Title: Drosophila melanogaster Amine oxidase domain-containing protein (Dmel\CG6034)

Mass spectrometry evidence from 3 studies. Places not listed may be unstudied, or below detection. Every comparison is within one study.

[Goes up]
RpS3 heterozygous mutant vs wild type — wing imaginal discs of third-instar larvae of Drosophila melanogaster — 4.7x (n=3)

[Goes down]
Lsp2 RNAi vs lacZ RNAi control — adult female Drosophila melanogaster at day 4 — 1.5x (n=6)
POLγ exonuclease-deficient mtDNA mutator vs tamas wild-type control — whole third instar Drosophila melanogaster larvae — 2.5x (n=4)